Aktip, AKT-interacting protein in Rattus norvegicus [Q5FVH4]

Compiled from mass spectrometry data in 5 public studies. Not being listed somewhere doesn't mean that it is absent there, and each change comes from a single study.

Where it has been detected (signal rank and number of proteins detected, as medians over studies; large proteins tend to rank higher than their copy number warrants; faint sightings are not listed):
INS-1E cells  rank 4000 of 10000 (1 study)
hippocampus  rank 4300 of 8900 (2 studies, 4100 to 4500)
neurointermediate lobe of pituitary  rank 4300 of 7000 (1 study)
cultured neuronal cells  rank 4100 of 6300 (1 study)

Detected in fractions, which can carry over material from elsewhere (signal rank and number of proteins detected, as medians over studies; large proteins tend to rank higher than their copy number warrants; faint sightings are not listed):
INS-1E cells, cytoplasm  rank 1900 of 6800 (1 study)

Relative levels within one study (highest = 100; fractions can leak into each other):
fractions of INS-1E cells: cytoplasm 100, whole 37, nucleus 17, membranes 10

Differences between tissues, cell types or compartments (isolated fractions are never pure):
cytoplasm vs total lysate — Rattus norvegicus INS-1E cells — 2.1× higher (n=3)
membrane fraction vs total lysate — Rattus norvegicus INS-1E cells — 4.5× lower (n=3)
nucleus vs total lysate — Rattus norvegicus INS-1E cells — 2.3× lower (n=3)